## Oryctolagus cuniculus Corticosteroid-binding globulin (SERPINA6) [P23775]

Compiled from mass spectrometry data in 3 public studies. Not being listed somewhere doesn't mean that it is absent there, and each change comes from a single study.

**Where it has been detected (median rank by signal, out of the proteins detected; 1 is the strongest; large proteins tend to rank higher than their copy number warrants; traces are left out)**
- heart left ventricle — no. 2300 of 4300 (1 study)

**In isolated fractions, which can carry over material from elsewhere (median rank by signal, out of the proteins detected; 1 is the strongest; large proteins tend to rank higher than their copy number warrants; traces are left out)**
- blood serum, depleted of abundant proteins (Oryctolagus cuniculus with Schistosoma japonicum) — no. 75 of 280 (1 study)

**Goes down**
- serum of New Zealand rabbits depleted of albumin and IgG; 6 weeks after Schistosoma japonicum infection vs before infection: 3.7x (n=3, technical repeats)

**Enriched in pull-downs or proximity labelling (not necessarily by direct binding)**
- anti-DHFR immunoprecipitates from rabbit reticulocyte lysate containing in vitro synthesized DHFR; Atp5 presequence-DHFR pull-down vs DHFR alone: quantified only in Atp5-DHFR (n=3)
- anti-DHFR immunoprecipitates from rabbit reticulocyte lysate containing in vitro synthesized DHFR; Oxa1 presequence-DHFR pull-down vs DHFR alone: quantified only in Oxa1-DHFR (n=3)
- anti-DHFR immunoprecipitates from rabbit reticulocyte lysate containing in vitro synthesized DHFR; Su9 presequence-DHFR pull-down vs DHFR alone: quantified only in Su9-DHFR (n=3)